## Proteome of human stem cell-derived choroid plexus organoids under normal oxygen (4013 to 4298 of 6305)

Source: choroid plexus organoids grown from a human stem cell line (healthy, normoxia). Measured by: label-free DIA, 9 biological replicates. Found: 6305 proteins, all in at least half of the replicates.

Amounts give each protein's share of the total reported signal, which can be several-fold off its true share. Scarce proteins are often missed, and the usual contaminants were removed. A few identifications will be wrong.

| gene name | protein | amount (ppm) |
| --- | --- | --- |
| THTPA | Thiamine-triphosphatase | 10 |
| PTPN6 | Tyrosine-protein phosphatase non-receptor type 6 | 10 |
| PAK1IP1 | p21-activated protein kinase-interacting protein 1 | 10 |
| MIER1 | Mesoderm induction early response protein 1 | 10 |
| ACAP2 | Arf-GAP with coiled-coil, ANK repeat and PH domain-containing protein 2 | 10 |
| HLCS | Biotin--protein ligase | 10 |
| ENDOG | Endonuclease G, mitochondrial | 10 |
| TBC1D9B | TBC1 domain family member 9B | 10 |
| STX3 | Syntaxin-3 | 10 |
| MSRA | Mitochondrial peptide methionine sulfoxide reductase | 10 |
| HDAC8 | Histone deacetylase 8 | 10 |
| SLC27A6 | Long-chain fatty acid transport protein 6 | 10 |
| GLCE | D-glucuronyl C5-epimerase | 10 |
| RAD1 | Cell cycle checkpoint protein RAD1 | 10 |
| TSPAN13 | Tetraspanin-13 | 10 |
| RHEB | GTP-binding protein Rheb | 10 |
| THOC1 | THO complex subunit 1 | 10 |
| FDX1 | Adrenodoxin, mitochondrial | 10 |
| TAP1 | Antigen peptide transporter 1 | 10 |
| GGA1 | ADP-ribosylation factor-binding protein GGA1 | 10 |
| RRAGC | Ras-related GTP-binding protein C | 10 |
| ERGIC1 | Endoplasmic reticulum-Golgi intermediate compartment protein 1 | 10 |
| KIAA0319L | Dyslexia-associated protein KIAA0319-like protein | 10 |
| SUGP2 | SURP and G-patch domain-containing protein 2 | 10 |
| MIX23 | Protein MIX23 | 10 |
| GSDME | Gasdermin-E | 10 |
| MDP1 | Magnesium-dependent phosphatase 1 | 10 |
| NDUFB4 | NADH dehydrogenase [ubiquinone] 1 beta subcomplex subunit 4 | 10 |
| STK26 | Serine/threonine-protein kinase 26 | 10 |
| CLYBL | Citramalyl-CoA lyase, mitochondrial | 10 |
| AMOTL1 | Angiomotin-like protein 1 | 10 |
| VPS37B | Vacuolar protein sorting-associated protein 37B | 10 |
| ITSN2 | Intersectin-2 | 10 |
| COMMD2 | COMM domain-containing protein 2 | 10 |
| LAMC3 | Laminin subunit gamma-3 | 10 |
| EHD2 | EH domain-containing protein 2 | 10 |
| WASHC3 | WASH complex subunit 3 | 10 |
| CNOT1 | CCR4-NOT transcription complex subunit 1 | 9.9 |
| GSTM1 | Glutathione S-transferase Mu 1 | 9.9 |
| YKT6 | Synaptobrevin homolog YKT6 | 9.9 |
| MLYCD | Malonyl-CoA decarboxylase, mitochondrial | 9.9 |
| FARS2 | Phenylalanine--tRNA ligase, mitochondrial | 9.9 |
| MRPL16 | Large ribosomal subunit protein uL16m | 9.9 |
| DUS3L | tRNA-dihydrouridine(47) synthase [NAD(P)(+)]-like | 9.9 |
| USP24 | Ubiquitin carboxyl-terminal hydrolase 24 | 9.9 |
| CEBPZ | CCAAT/enhancer-binding protein zeta | 9.9 |
| TMEM63A | Mechanosensitive cation channel TMEM63A | 9.9 |
| PLEKHA6 | Pleckstrin homology domain-containing family A member 6 | 9.9 |
| EMD | Emerin | 9.9 |
| RIC8A | Chaperone Ric-8A | 9.9 |
| POMP | Proteasome maturation protein | 9.9 |
| CHRDL2 | Chordin-like protein 2 | 9.9 |
| RILPL1 | RILP-like protein 1 | 9.8 |
| CYP2S1 | Cytochrome P450 2S1 | 9.8 |
| ARPP19 | cAMP-regulated phosphoprotein 19 | 9.8 |
| AAK1 | AP2-associated protein kinase 1 | 9.8 |
| MTA1 | Metastasis-associated protein MTA1 | 9.8 |
| SMARCA1 | SWI/SNF-related matrix-associated actin-dependent regulator of chromatin subfamily A member 1 | 9.8 |
| SDC1 | Syndecan-1 | 9.8 |
| CPNE2 | Copine-2 | 9.8 |
| PPP4R3B/PPP4R3A | Serine/threonine-protein phosphatase 4 regulatory subunit 3B | 9.8 |
| MRTFB | Myocardin-related transcription factor B | 9.8 |
| ATP11A | Phospholipid-transporting ATPase IH | 9.8 |
| YTHDF2 | YTH domain-containing family protein 2 | 9.8 |
| TASOR2 | Protein TASOR 2 | 9.8 |
| DHRS2 | Dehydrogenase/reductase SDR family member 2, mitochondrial | 9.8 |
| ABCF2 | ATP-binding cassette sub-family F member 2 | 9.8 |
| SGTB | Small glutamine-rich tetratricopeptide repeat-containing protein beta | 9.8 |
| RBSN | Rabenosyn-5 | 9.8 |
| SARG | Specifically androgen-regulated gene protein | 9.8 |
| USH1C | Harmonin | 9.8 |
| GCAT | 2-amino-3-ketobutyrate coenzyme A ligase, mitochondrial | 9.8 |
| TERF2 | Telomeric repeat-binding factor 2 | 9.8 |
| PPP1R3D | Protein phosphatase 1 regulatory subunit 3D | 9.7 |
| TUT7 | Terminal uridylyltransferase 7 | 9.7 |
| KIAA2013 | Uncharacterized protein KIAA2013 | 9.7 |
| RPL7L1 | Ribosomal protein uL30-like | 9.7 |
| TDP1 | Tyrosyl-DNA phosphodiesterase 1 | 9.7 |
| C15orf40 | UPF0235 protein C15orf40 | 9.7 |
| PSME3IP1 | PSME3-interacting protein | 9.7 |
| RBM27 | RNA-binding protein 27 | 9.7 |
| RASA1 | Ras GTPase-activating protein 1 | 9.7 |
| PBRM1 | Protein polybromo-1 | 9.7 |
| ZFP36L2/ZFP36L1 | mRNA decay activator protein ZFP36L2 | 9.7 |
| CWF19L1 | CWF19-like protein 1 | 9.7 |
| RYBP | RING1 and YY1-binding protein | 9.7 |
| TGFBR3 | Transforming growth factor beta receptor type 3 | 9.7 |
| BPNT2 | Golgi-resident adenosine 3',5'-bisphosphate 3'-phosphatase | 9.7 |
| PINX1 | PIN2/TERF1-interacting telomerase inhibitor 1 | 9.6 |
| DNMBP | Dynamin-binding protein | 9.6 |
| SMAD5 | Mothers against decapentaplegic homolog 5 | 9.6 |
| MEIS1/MEIS2 | Homeobox protein Meis1 | 9.6 |
| PBX2 | Pre-B-cell leukemia transcription factor 2 | 9.6 |
| VPS33A | Vacuolar protein sorting-associated protein 33A | 9.6 |
| CDC42EP1 | Cdc42 effector protein 1 | 9.6 |
| ZZZ3 | ZZ-type zinc finger-containing protein 3 | 9.6 |
| LTBP1 | Latent-transforming growth factor beta-binding protein 1 | 9.6 |
| ANKMY2 | Ankyrin repeat and MYND domain-containing protein 2 | 9.6 |
| ERBIN | Erbin | 9.6 |
| ITPRID2 | Protein ITPRID2 | 9.6 |
| TIGAR | Fructose-2,6-bisphosphatase TIGAR | 9.5 |
| IGSF3 | Immunoglobulin superfamily member 3 | 9.5 |
| WIPI1 | WD repeat domain phosphoinositide-interacting protein 1 | 9.5 |
| ERCC5 | DNA excision repair protein ERCC-5 | 9.5 |
| KCNAB2 | Voltage-gated potassium channel subunit beta-2 | 9.5 |
| TRIP4 | Activating signal cointegrator 1 | 9.5 |
| RBM5 | RNA-binding protein 5 | 9.5 |
| MON1B | Vacuolar fusion protein MON1 homolog B | 9.5 |
| GCC1 | GRIP and coiled-coil domain-containing protein 1 | 9.5 |
| RPTOR | Regulatory-associated protein of mTOR | 9.5 |
| ZMAT2 | Zinc finger matrin-type protein 2 | 9.5 |
| CLPB | Mitochondrial disaggregase | 9.5 |
| MAPKBP1 | Mitogen-activated protein kinase-binding protein 1 | 9.5 |
| C1orf174 | UPF0688 protein C1orf174 | 9.5 |
| RNF31 | E3 ubiquitin-protein ligase RNF31 | 9.5 |
| AATF | Protein AATF | 9.5 |
| INTS3 | Integrator complex subunit 3 | 9.5 |
| NDUFA5 | NADH dehydrogenase [ubiquinone] 1 alpha subcomplex subunit 5 | 9.5 |
| ARHGAP18 | Rho GTPase-activating protein 18 | 9.5 |
| FDFT1 | Squalene synthase | 9.5 |
| MPG | DNA-3-methyladenine glycosylase | 9.5 |
| CASP4 | Caspase-4 | 9.4 |
| PUM1 | Pumilio homolog 1 | 9.4 |
| DNASE1L1 | Deoxyribonuclease-1-like 1 | 9.4 |
| FAM177A1 | Protein FAM177A1 | 9.4 |
| RNF13 | E3 ubiquitin-protein ligase RNF13 | 9.4 |
| VPS72 | Vacuolar protein sorting-associated protein 72 homolog | 9.4 |
| TNXB | Tenascin-X | 9.4 |
| EPN3/EPN1 | Epsin-3 | 9.4 |
| MSI2 | RNA-binding protein Musashi homolog 2 | 9.4 |
| UNC45A | Protein unc-45 homolog A | 9.4 |
| POU2F1 | POU domain, class 2, transcription factor 1 | 9.4 |
| RGS10 | Regulator of G-protein signaling 10 | 9.4 |
| SLC7A1 | High affinity cationic amino acid transporter 1 | 9.4 |
| DUSP12 | Dual specificity protein phosphatase 12 | 9.4 |
| SNX9 | Sorting nexin-9 | 9.4 |
| PJA2 | E3 ubiquitin-protein ligase Praja-2 | 9.4 |
| FAM114A2 | Protein FAM114A2 | 9.4 |
| AHCTF1 | Protein ELYS | 9.4 |
| ARMC8 | Armadillo repeat-containing protein 8 | 9.4 |
| GAPVD1 | GTPase-activating protein and VPS9 domain-containing protein 1 | 9.4 |
| HCLS1 | Hematopoietic lineage cell-specific protein | 9.4 |
| LRP2 | Low-density lipoprotein receptor-related protein 2 | 9.4 |
| DNAJB2 | DnaJ homolog subfamily B member 2 | 9.4 |
| CEMIP2 | Cell surface hyaluronidase CEMIP2 | 9.3 |
| CAPNS2 | Calpain small subunit 2 | 9.3 |
| NUBP1 | Cytosolic Fe-S cluster assembly factor NUBP1 | 9.3 |
| CALML4 | Calmodulin-like protein 4 | 9.3 |
| BRK1 | Protein BRICK1 | 9.3 |
| PPM1H | Protein phosphatase 1H | 9.3 |
| CRYGD | Gamma-crystallin D | 9.3 |
| ATPAF1 | ATP synthase mitochondrial F1 complex assembly factor 1 | 9.3 |
| PPP1R13L | RelA-associated inhibitor | 9.3 |
| KIF3B | Kinesin-like protein KIF3B | 9.3 |
| COQ9 | Ubiquinone biosynthesis protein COQ9, mitochondrial | 9.3 |
| DST | Dystonin | 9.3 |
| STK11IP | Serine/threonine-protein kinase 11-interacting protein | 9.3 |
| PAWR | PRKC apoptosis WT1 regulator protein | 9.3 |
| RECK | Reversion-inducing cysteine-rich protein with Kazal motifs | 9.3 |
| EMC2 | ER membrane protein complex subunit 2 | 9.2 |
| AGXT2 | Alanine--glyoxylate aminotransferase 2, mitochondrial | 9.2 |
| CLASP1 | CLIP-associating protein 1 | 9.2 |
| SULF1 | Extracellular sulfatase Sulf-1 | 9.2 |
| FHIT | Bis(5'-adenosyl)-triphosphatase | 9.2 |
| NXF1 | Nuclear RNA export factor 1 | 9.2 |
| SUGCT | Succinyl-CoA:glutarate CoA-transferase | 9.2 |
| NSRP1 | Nuclear speckle splicing regulatory protein 1 | 9.2 |
| XYLT2 | Xylosyltransferase 2 | 9.2 |
| CDC34 | Ubiquitin-conjugating enzyme E2 R1 | 9.2 |
| LAS1L | Ribosomal biogenesis protein LAS1L | 9.2 |
| IGFBP6 | Insulin-like growth factor-binding protein 6 | 9.2 |
| DCAF11 | DDB1- and CUL4-associated factor 11 | 9.2 |
| TBRG4 | FAST kinase domain-containing protein 4 | 9.2 |
| HMCES | Abasic site processing protein HMCES | 9.1 |
| MAP2K2 | Dual specificity mitogen-activated protein kinase kinase 2 | 9.1 |
| NAA25 | N-alpha-acetyltransferase 25, NatB auxiliary subunit | 9.1 |
| CCDC18 | Coiled-coil domain-containing protein 18 | 9.1 |
| POLR2L | DNA-directed RNA polymerases I, II, and III subunit RPABC5 | 9.1 |
| MAOB | Amine oxidase [flavin-containing] B | 9.1 |
| BCL2L13 | Bcl-2-like protein 13 | 9.1 |
| UBP1 | Upstream-binding protein 1 | 9.1 |
| PI4K2A | Phosphatidylinositol 4-kinase type 2-alpha | 9.1 |
| CHD3 | Chromodomain-helicase-DNA-binding protein 3 | 9.1 |
| MAPDA | N6-Methyl-AMP deaminase | 9.1 |
| TBC1D13 | TBC1 domain family member 13 | 9.1 |
| PAM | Peptidyl-glycine alpha-amidating monooxygenase | 9.1 |
| ZNF346 | Zinc finger protein 346 | 9.1 |
| SNX18 | Sorting nexin-18 | 9.1 |
| NCEH1 | Neutral cholesterol ester hydrolase 1 | 9.1 |
| MYO7B | Unconventional myosin-VIIb | 9.1 |
| DAXX | Death domain-associated protein 6 | 9.1 |
| MRPS31 | Small ribosomal subunit protein mS31 | 9 |
| PARD3 | Partitioning defective 3 homolog | 9 |
| KIF21B | Kinesin-like protein KIF21B | 9 |
| UBAP1 | Ubiquitin-associated protein 1 | 9 |
| ERMP1 | Endoplasmic reticulum metallopeptidase 1 | 9 |
| MGST3 | Glutathione S-transferase 3, mitochondrial | 9 |
| APOL2 | Apolipoprotein L2 | 9 |
| SCAMP3 | Secretory carrier-associated membrane protein 3 | 9 |
| SCYL1 | N-terminal kinase-like protein | 9 |
| PRIM1 | DNA primase small subunit | 9 |
| SERPINI1 | Neuroserpin | 9 |
| WASHC4 | WASH complex subunit 4 | 9 |
| DPCD | Protein DPCD | 9 |
| LNPK | Endoplasmic reticulum junction formation protein lunapark | 9 |
| WDR73 | Integrator complex assembly factor WDR73 | 9 |
| PPP3CC | Serine/threonine-protein phosphatase 2B catalytic subunit gamma isoform | 9 |
| MRPS14 | Small ribosomal subunit protein uS14m | 9 |
| CYBB | NADPH oxidase 2 | 9 |
| SMCHD1 | Structural maintenance of chromosomes flexible hinge domain-containing protein 1 | 9 |
| ZNG1A | Zinc-regulated GTPase metalloprotein activator 1A | 9 |
| HAT1 | Histone acetyltransferase type B catalytic subunit | 9 |
| TIMM50 | Mitochondrial import inner membrane translocase subunit TIM50 | 9 |
| HGF | Hepatocyte growth factor | 9 |
| NCKIPSD | NCK-interacting protein with SH3 domain | 9 |
| BRD8 | Bromodomain-containing protein 8 | 9 |
| LARP4B | La-related protein 4B | 9 |
| LOXL3 | Lysyl oxidase homolog 3 | 9 |
| RDH13 | Retinol dehydrogenase 13 | 9 |
| MED17 | Mediator of RNA polymerase II transcription subunit 17 | 9 |
| RELN | Reelin | 9 |
| AVEN | Cell death regulator Aven | 8.9 |
| CPA1 | Carboxypeptidase A1 | 8.9 |
| MCU | Calcium uniporter protein, mitochondrial | 8.9 |
| DNAJC21 | DnaJ homolog subfamily C member 21 | 8.9 |
| SH3KBP1 | SH3 domain-containing kinase-binding protein 1 | 8.9 |
| STK11 | Serine/threonine-protein kinase STK11 | 8.9 |
| SAR1B | Small COPII coat GTPase SAR1B | 8.9 |
| CDK6 | Cyclin-dependent kinase 6 | 8.9 |
| RAB22A | Ras-related protein Rab-22A | 8.9 |
| TFPI | Tissue factor pathway inhibitor | 8.9 |
| DES | Desmin | 8.9 |
| ERICH3 | Glutamate-rich protein 3 | 8.9 |
| BCL7A | B-cell CLL/lymphoma 7 protein family member A | 8.9 |
| ICAM1 | Intercellular adhesion molecule 1 | 8.9 |
| MRPL20 | Large ribosomal subunit protein bL20m | 8.9 |
| UIMC1 | BRCA1-A complex subunit RAP80 | 8.9 |
| GNG2 | Guanine nucleotide-binding protein G(I)/G(S)/G(O) subunit gamma-2 | 8.9 |
| UBR5 | E3 ubiquitin-protein ligase UBR5 | 8.8 |
| CCDC25 | Coiled-coil domain-containing protein 25 | 8.8 |
| MAPK8IP3 | C-Jun-amino-terminal kinase-interacting protein 3 | 8.8 |
| BCAN | Brevican core protein | 8.8 |
| PSEN1 | Presenilin-1 | 8.8 |
| PCDH10 | Protocadherin-10 | 8.8 |
| RREB1 | Ras-responsive element-binding protein 1 | 8.8 |
| BLOC1S5 | Biogenesis of lysosome-related organelles complex 1 subunit 5 | 8.8 |
| PPP1R14A | Protein phosphatase 1 regulatory subunit 14A | 8.8 |
| MTMR9 | Myotubularin-related protein 9 | 8.8 |
| IRF2BP1 | Interferon regulatory factor 2-binding protein 1 | 8.8 |
| CLIC5 | Chloride intracellular channel protein 5 | 8.8 |
| GGA2 | ADP-ribosylation factor-binding protein GGA2 | 8.8 |
| DNMT3A | DNA (cytosine-5)-methyltransferase 3A | 8.8 |
| GK2 | Glycerol kinase 2 | 8.8 |
| COQ8A | Atypical kinase COQ8A, mitochondrial | 8.8 |
| RTKN | Rhotekin | 8.8 |
| MACROD2 | ADP-ribose glycohydrolase MACROD2 | 8.8 |
| ALOX12 | Polyunsaturated fatty acid lipoxygenase ALOX12 | 8.8 |
| EED | Polycomb protein EED | 8.8 |
| DYNC1I1 | Cytoplasmic dynein 1 intermediate chain 1 | 8.8 |
| CTSV | Cathepsin L2 | 8.8 |
| CCDC91 | Coiled-coil domain-containing protein 91 | 8.8 |
| PPP2R5D | Serine/threonine-protein phosphatase 2A 56 kDa regulatory subunit delta isoform | 8.8 |
| ZNF462 | Zinc finger protein 462 | 8.7 |
| WDR11 | WD repeat-containing protein 11 | 8.7 |
| EIF4G3 | Eukaryotic translation initiation factor 4 gamma 3 | 8.7 |
| AFG2B | ATPase family gene 2 protein homolog B | 8.7 |
| WDR89 | WD repeat-containing protein 89 | 8.7 |
| HEPH | Hephaestin | 8.7 |
| CEP131 | Centrosomal protein of 131 kDa | 8.7 |
| ELMOD2 | ELMO domain-containing protein 2 | 8.7 |
| C1QB | Complement C1q subcomponent subunit B | 8.7 |
| RRM2B | Ribonucleoside-diphosphate reductase subunit M2 B | 8.7 |
| LTV1 | Protein LTV1 homolog | 8.7 |
| KDR | Vascular endothelial growth factor receptor 2 | 8.7 |
| GLRX5 | Glutaredoxin-related protein 5, mitochondrial | 8.7 |
| SH3PXD2A | SH3 and PX domain-containing protein 2A | 8.7 |
| NFATC4 | Nuclear factor of activated T-cells, cytoplasmic 4 | 8.7 |
| GNL2 | Nucleolar GTP-binding protein 2 | 8.7 |
| OCRL | Inositol polyphosphate 5-phosphatase OCRL | 8.7 |
| SRPRB | Signal recognition particle receptor subunit beta | 8.7 |
| GAMT | Guanidinoacetate N-methyltransferase | 8.7 |
| BCHE | Cholinesterase | 8.7 |
| SLITRK1 | SLIT and NTRK-like protein 1 | 8.6 |
| CIC | Protein capicua homolog | 8.6 |
| UBE2F | NEDD8-conjugating enzyme UBE2F | 8.6 |
| SARM1 | NAD(+) hydrolase SARM1 | 8.6 |